**Putative sodium-dependent excitatory amino acid transporter glt-3 (glt-3) in Caenorhabditis elegans**

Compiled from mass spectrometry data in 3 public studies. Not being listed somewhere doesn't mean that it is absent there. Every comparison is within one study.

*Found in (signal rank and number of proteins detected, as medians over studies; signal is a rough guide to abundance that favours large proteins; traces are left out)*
- L4 larva	#3500 of 6000 (1 study)
- whole body	#3500 of 5500 (2 studies, 3200 to 3900)

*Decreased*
- whole adult C. elegans worms | daf-2(e1370) vs wild type, both at day 15 of adulthood | 2.4-fold (n=4)